Homo sapiens Coiled-coil and C2 domain-containing protein 1A (CC2D1A) (entries 1 to 231 of 694)

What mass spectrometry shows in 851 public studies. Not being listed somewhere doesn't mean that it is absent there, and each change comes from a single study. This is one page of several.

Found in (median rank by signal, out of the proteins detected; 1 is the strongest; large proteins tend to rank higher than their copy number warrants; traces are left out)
- head and neck squamous cell carcinoma tumor: no. 240 of 9200 (1 study)
- Huh7 xenograft tumor (Homo sapiens with Mus musculus): no. 430 of 4400 (1 study)
- CA1 region of hippocampus: no. 570 of 5300 (1 study)
- HFFF2 cells (Homo sapiens with Human betaherpesvirus 5): no. 670 of 6800 (1 study)
- cervical squamous cell carcinoma cells: no. 670 of 6300 (1 study)
- metastatic pancreatic ductal adenocarcinoma tumor: no. 720 of 7000 (1 study)
- 1321N1 cells: no. 970 of 11000 (1 study)
- NCI-H929 cells: no. 960 of 8500 (1 study)
- prefrontal cortex: no. 980 of 8500 (1 study)
- tonsil: no. 780 of 5000 (1 study)
- memory T cells: no. 830 of 5500 (1 study)
- urothelial cells: no. 1000 of 7500 (1 study)
- fibroblasts (Homo sapiens with human cytomegalovirus): no. 950 of 6600 (1 study)
- OCI-Ly1 cells: no. 1000 of 7900 (1 study)
- urothelial cells (Homo sapiens with BK polyomavirus): no. 1000 of 7500 (1 study)
- luminal progenitor cells: no. 920 of 5800 (1 study)
- colon organoids: no. 940 of 5400 (2 studies, 840 to 1000)
- HFFF-TERT fibroblasts (Homo sapiens with human cytomegalovirus): no. 1100 of 7300 (1 study)
- HaCaT cells (Homo sapiens with Human alphaherpesvirus 1): no. 1000 of 5800 (1 study)
- MCF7 and T47D cells: no. 1100 of 7400 (1 study)
- SCC13 cells: no. 880 of 4400 (1 study)
- MFM223 and MDA-MB-231 cells: no. 1100 of 6900 (1 study)
- GP2d cells: no. 1100 of 6200 (1 study)
- colorectal cancer organoids: no. 1100 of 6300 (2 studies, 800 to 1400)
- foreskin fibroblasts: no. 1200 of 7200 (1 study)
- SK-MEL-28 cells: no. 1400 of 11000 (1 study)
- JJN-3 cells: no. 1300 of 8400 (1 study)
- renal proximal tubular epithelial cells: no. 1200 of 7500 (1 study)
- T-REx-293 cells: no. 1200 of 7100 (2 studies, 430 to 2000)
- tumor: no. 1100 of 6200 (1 study)
- LS180 cells: no. 1500 of 11000 (1 study)
- perirhinal cortex: no. 1000 of 4900 (1 study)
- COR-L24 cells: no. 1300 of 8500 (1 study)
- TEX cells: no. 1200 of 6800 (1 study)
- femoral artery: no. 890 of 3600 (1 study)
- renal proximal tubular epithelial cells (Homo sapiens with BK polyomavirus): no. 1300 of 7500 (1 study)
- 1BR3-hTERT cells: no. 1300 of 7400 (1 study)
- Ishikawa cells: no. 1200 of 6800 (1 study)
- LS1034 cells: no. 1300 of 7900 (1 study)
- LNCaP AI cells: no. 1200 of 6700 (1 study)
- HFFF2 cells: no. 1300 of 6700 (1 study)
- KM12SM cells: no. 1300 of 6700 (1 study)
- right atrial appendage: no. 1000 of 3900 (1 study)
- KM12L4a cells: no. 1200 of 5600 (1 study)
- NALM-6 cells: no. 1500 of 8100 (1 study)
- mesangial cells: no. 1300 of 6800 (1 study)
- intestine: no. 830 of 2600 (1 study)
- GSC456 glioblastoma stem cells: no. 1400 of 7000 (1 study)
- exocrine pancreas parenchyma: no. 1300 of 5900 (1 study)
- HFFF-TERT fibroblasts (Homo sapiens with Human betaherpesvirus 5): no. 1400 of 7000 (2 studies, 900 to 1900)
- RC-K8 cells: no. 1500 of 7800 (1 study)
- melanoma: no. 1500 of 7400 (2 studies, 1400 to 1600)
- MCF7-TR cells: no. 970 of 3100 (1 study)
- cultured breast cell line: no. 1500 of 6900 (1 study)
- colorectal adenoma: no. 1300 of 5200 (2 studies, 790 to 1700)
- SNU-C5 cells (Homo sapiens with Escherichia coli): no. 1700 of 9100 (1 study)
- BT-549 cells: no. 1500 of 7000 (3 studies, 1400 to 1800)
- KM12C cells: no. 1400 of 6800 (1 study)
- CHME3 cells: no. 1100 of 3800 (1 study)
- OVSAHO cells: no. 1300 of 5000 (1 study)
- SNU-C5 cells: no. 1600 of 8000 (1 study)
- MDA-MB-468 cells: no. 1400 of 5600 (5 studies, 830 to 1900)
- Flp-In 293 cells: no. 1600 of 7700 (1 study)
- colon goblet cells: no. 1500 of 6800 (1 study)
- NCI-H660 cells: no. 1800 of 9500 (1 study)
- blood: no. 1100 of 3400 (1 study)
- RKO cells: no. 1400 of 5200 (9 studies, middle half 1300 to 1600)
- entorhinal cortex: no. 1300 of 4800 (1 study)
- Hs 578T cells: no. 1500 of 5600 (2 studies, 1100 to 1800)
- pleura: no. 1500 of 5500 (1 study)
- ovarian clear cell carcinoma cells: no. 1500 of 6100 (1 study)
- pancreatic stroma: no. 1500 of 5300 (1 study)
- HFFF-TERT fibroblasts: no. 1700 of 6900 (2 studies, 1100 to 2300)
- A549-hACE2 cells: no. 1700 of 6700 (1 study)
- hCMEC/D3 cells: no. 1500 of 5500 (2 studies, 620 to 2400)
- colon submucosa/wall: no. 1100 of 3000 (1 study)
- BT-20 cells: no. 1600 of 6000 (2 studies, 1100 to 2100)
- HaCaT cells: no. 1700 of 7100 (4 studies, 1000 to 3400)
- pancreatic neuroendocrine neoplasm: no. 1700 of 7000 (1 study)
- A-498 cells: no. 1800 of 7400 (1 study)
- KM12 cells: no. 1500 of 5500 (2 studies, 1100 to 1900)
- HFFF-TERT fibroblasts (Homo sapiens with Vaccinia virus): no. 1700 of 6900 (2 studies, 1100 to 2300)
- MD55A3 cells: no. 1800 of 7700 (1 study)
- SupT1 cells: no. 1000 of 2300 (1 study)
- A549-hACE2 cells (Homo sapiens with Severe acute respiratory syndrome coronavirus 2): no. 1700 of 6700 (1 study)
- mesenchymal stem cells: no. 1800 of 6900 (2 studies, 1400 to 2100)
- WaGa cells (Homo sapiens with Merkel cell polyomavirus): no. 1400 of 4200 (1 study)
- valve interstitial cells: no. 1900 of 7600 (1 study)
- Caco-2 cells: no. 1700 of 6000 (4 studies, 210 to 2200)
- skeletal muscle fibers: no. 1200 of 3200 (1 study)
- kidney tubular epithelial cells: no. 2100 of 9200 (1 study)
- fibroblasts (Homo sapiens with Murine respirovirus): no. 1800 of 7300 (1 study)
- HEK293A cells: no. 1400 of 4400 (1 study)
- patient-derived tumoroids: no. 1800 of 6600 (1 study)
- HEK293 Flp-In cells: no. 2000 of 8400 (1 study)
- TT cells: no. 2000 of 8100 (1 study)
- UT-7 cells: no. 1700 of 5900 (1 study)
- BT-474 cells: no. 1700 of 5800 (4 studies, 930 to 3100)
- T-ALL cells: no. 1900 of 7500 (1 study)
- placenta barrier model: no. 1900 of 7000 (1 study)
- OCI-AML5 cells: no. 1700 of 5900 (1 study)
- hTERT RPE-1 cells: no. 1900 of 7100 (3 studies, 1400 to 2500)
- bladder cancer cell lines: no. 1600 of 4900 (1 study)
- osteoblasts: no. 1900 of 7100 (1 study)
- MRC-5 cells: no. 1800 of 5900 (1 study)
- liver spheroids: no. 1800 of 5900 (1 study)
- Flp-In T-REx 293 cells: no. 2100 of 8300 (1 study)
- bone marrow stromal stem cells: no. 1400 of 3700 (1 study)
- OV81.2 cells: no. 2000 of 7200 (1 study)
- breast tumor: no. 1600 of 4600 (5 studies, 1100 to 2800)
- kidney tubules: no. 1700 of 5000 (1 study)
- low-grade serous ovarian carcinoma cell lines: no. 1800 of 5500 (1 study)
- SW1463 cells: no. 2200 of 8600 (1 study)
- MCF-7 cells: no. 1600 of 4700 (29 studies, middle half 1400 to 2300)
- ABC-1 cells: no. 1400 of 3300 (1 study)
- Ramos cells: no. 1800 of 5500 (4 studies, 1600 to 2400)
- microglia: no. 2000 of 7200 (1 study)
- transplanted colon organoids: no. 1600 of 4700 (1 study)
- SKOV3-IP1 cells: no. 1900 of 6300 (1 study)
- alveoli: no. 900 of 1400 (1 study)
- jejunal mucosa: no. 1900 of 6400 (1 study)
- esophagus: no. 1800 of 5800 (3 studies, 1600 to 2200)
- RT-112 cells: no. 1200 of 2600 (1 study)
- TIG-3 cells: no. 2000 of 6700 (1 study)
- organotypic epidermis: no. 2000 of 6700 (1 study)
- H441 cells: no. 2100 of 7600 (3 studies, 940 to 3200)
- synovial membrane: no. 2000 of 7000 (1 study)
- hESC-derived organoids: no. 2100 of 7200 (1 study)
- lung airway cells: no. 950 of 1500 (1 study)
- MRC-5 cells (Homo sapiens with Simian adenovirus Y25 with Severe acute respiratory syndrome coronavirus 2): no. 1900 of 5900 (1 study)
- LX-2 cells: no. 2100 of 7300 (2 studies, 1600 to 2700)
- OCI-AML3 cells: no. 1600 of 4100 (3 studies, 1200 to 2200)
- RMG-1 cells: no. 1300 of 2500 (1 study)
- U1 cells (Homo sapiens with Human immunodeficiency virus 1): no. 2000 of 6400 (1 study)
- jejunal enteroids: no. 2100 of 6700 (1 study)
- MCF10A cells: no. 2100 of 6800 (6 studies, 1500 to 3600)
- colon: no. 1700 of 4400 (6 studies, 1300 to 2200)
- ARPE-19 cells: no. 2000 of 6600 (2 studies, 1600 to 2500)
- lymphoma cell lines: no. 2400 of 9100 (1 study)
- glioblastoma cells: no. 2200 of 7200 (3 studies, 1600 to 2400)
- bronchoalveolar lavage fluid: no. 1700 of 4600 (1 study)
- pancreas: no. 1900 of 5400 (4 studies, 520 to 2900)
- glioma stem cells: no. 2100 of 7000 (3 studies, 2100 to 2600)
- A431/CCKBR cells: no. 1500 of 3500 (1 study)
- iPSC-derived microglia: no. 2100 of 6500 (3 studies, 1600 to 2500)
- osteosarcoma cells: no. 2200 of 7100 (1 study)
- D283 Med cells: no. 2500 of 9600 (1 study)
- hematopoietic stem cells: no. 1500 of 3500 (1 study)
- iPSC-derived astrocytes: no. 2100 of 6800 (4 studies, 2100 to 2600)
- jejunal enterocytes: no. 2000 of 6200 (1 study)
- U-87 MG cells: no. 2200 of 7400 (3 studies, 1400 to 2600)
- KBM-7 cells: no. 2300 of 7500 (1 study)
- SK-BR-3 cells: no. 2000 of 5700 (2 studies, 1900 to 2000)
- A549 cells (Homo sapiens with Simian adenovirus Y25 with Severe acute respiratory syndrome coronavirus 2): no. 2100 of 6400 (1 study)
- HEK293 cells: no. 2100 of 6200 (42 studies, middle half 1600 to 2600)
- white matter: no. 1900 of 5200 (2 studies, 1600 to 2200)
- OCI-AML2 cells: no. 1700 of 4400 (2 studies, 1300 to 2200)
- SNU-423 cells: no. 2200 of 6600 (1 study)
- testis: no. 2000 of 5700 (1 study)
- LS174T cells: no. 1800 of 4700 (2 studies)
- KYSE-270 cells: no. 2400 of 8300 (1 study)
- A431 cells: no. 2400 of 7900 (3 studies, 2000 to 3400)
- giant cell tumor of bone cells: no. 2200 of 7000 (1 study)
- colorectal tumor: no. 2100 of 6100 (3 studies, 2100 to 2200)
- spleen: no. 1500 of 3200 (1 study)
- KG-1a cells: no. 2100 of 6000 (1 study)
- MOLT-4 cells: no. 2000 of 5600 (2 studies, 1500 to 2500)
- LM2 cells: no. 2300 of 7400 (1 study)
- K029A cells: no. 2200 of 6600 (1 study)
- exocrine pancreas: no. 2100 of 5800 (2 studies, 1700 to 2400)
- Calu-3 cells (Homo sapiens with Severe acute respiratory syndrome coronavirus 2): no. 2300 of 7400 (3 studies, 1200 to 3100)
- SD-1 cells: no. 2000 of 5700 (1 study)
- MKL-1 cells (Homo sapiens with Merkel cell polyomavirus): no. 1700 of 3900 (1 study)
- U937 cells: no. 2100 of 5800 (5 studies, 1500 to 2900)
- Merkel cell carcinoma xenograft tumor (Homo sapiens with Mus musculus): no. 2800 of 11000 (1 study)
- intestinal organoid monolayers (Homo sapiens with microbial community): no. 2200 of 6300 (1 study)
- T47D cells: no. 2100 of 5600 (5 studies, 1000 to 2800)
- esophageal epithelium: no. 1400 of 2500 (1 study)
- lentoid bodies: no. 2600 of 8700 (1 study)
- A375 cells: no. 2200 of 6000 (12 studies, middle half 2100 to 2700)
- enteroids: no. 2200 of 6300 (1 study)
- PeTa cells: no. 1700 of 3700 (1 study)
- SK-MEL-2 cells: no. 2500 of 8000 (1 study)
- EA.hy926 cells: no. 2500 of 7900 (2 studies, 2300 to 2600)
- MDA-MB-231 cells: no. 2100 of 5700 (23 studies, middle half 1400 to 2600)
- OE33 cells: no. 2100 of 5500 (1 study)
- cortical organoids: no. 2000 of 4900 (3 studies, 1900 to 3200)
- bronchial epithelial cells: no. 1900 of 4600 (2 studies, 1600 to 2100)
- retinal pigment epithelium: no. 2400 of 7100 (1 study)
- kidney tubulointerstitium: no. 2300 of 6800 (1 study)
- MV4-11 cells: no. 2300 of 6300 (6 studies, 1700 to 3500)
- BJ-5ta cells: no. 2300 of 6400 (1 study)
- PSN1 cells: no. 2700 of 8900 (1 study)
- PC-3 cells: no. 2200 of 5800 (10 studies, middle half 1700 to 2500)
- CaOV3 cells: no. 2000 of 5000 (1 study)
- U251 cells: no. 2100 of 5400 (3 studies, 1900 to 2100)
- PLB-985 cells: no. 2200 of 5900 (1 study)
- brain microvascular endothelial cells: no. 2000 of 4900 (5 studies, 1100 to 3000)
- honeycomb cyst airway: no. 1700 of 3500 (1 study)
- HEK293T cells: no. 2200 of 5800 (35 studies, middle half 1700 to 2900)
- gingival fibroblasts (Homo sapiens with Human alphaherpesvirus 1): no. 2100 of 5200 (1 study)
- HFF-1 cells (Homo sapiens with Human betaherpesvirus 5): no. 2000 of 5100 (1 study)
- MNT-1 cells: no. 2200 of 5800 (2 studies, 1700 to 2700)
- bronchial epithelial cells (Homo sapiens with Severe acute respiratory syndrome-related coronavirus): no. 2100 of 5400 (1 study)
- bone marrow mesenchymal stem cells: no. 2400 of 7100 (1 study)
- SUM159PT cells: no. 2200 of 6000 (4 studies, 1400 to 3000)
- peripheral blood mononuclear cells: no. 2300 of 6300 (3 studies, 1800 to 4300)
- RPMI-8226 cells: no. 2300 of 6200 (2 studies, 1600 to 3000)
- colon mucosa: no. 1900 of 4200 (3 studies, 1900 to 2100)
- HBEC3-KT cells: no. 2000 of 4600 (1 study)
- A375R cells: no. 2200 of 5600 (1 study)
- prostate cancer cells: no. 2200 of 5800 (2 studies, 1100 to 3300)
- epidermis of skin equivalent: no. 1800 of 3700 (1 study)
- cancer-associated fibroblasts: no. 2400 of 6700 (2 studies, 1900 to 2900)
- bronchial epithelial cells (Homo sapiens with Severe acute respiratory syndrome coronavirus 2): no. 2200 of 5400 (1 study)
- pancreatic tumor: no. 2700 of 8200 (2 studies, 2500 to 2800)
- OVCAR-8 cells: no. 2300 of 6300 (2 studies, 1700 to 3000)
- GAMG cells: no. 2500 of 7000 (2 studies, 2400 to 2600)
- EGI-1 cells: no. 2300 of 5800 (1 study)
- SW480 cells: no. 2500 of 6900 (7 studies, 1300 to 3300)
- kidney cortex: no. 2300 of 6200 (1 study)
- ileum: no. 1800 of 3500 (1 study)
- HT-1080 cells: no. 2700 of 8200 (3 studies, 2200 to 2900)
- MDA-MB-231-LM2 cells: no. 2200 of 5600 (1 study)
- ML-2 cells: no. 2300 of 5800 (1 study)
- embryoid bodies: no. 2600 of 7200 (1 study)
- keratinocytes: no. 2000 of 4200 (4 studies, 1600 to 2700)
- embryonic stem cells: no. 2700 of 8100 (4 studies, 2700 to 4300)
- breast: no. 2500 of 6600 (2 studies, 1500 to 3400)
- middle temporal gyrus: no. 1700 of 3200 (1 study)
- Hep3B2.1-7 cells: no. 2500 of 6600 (1 study)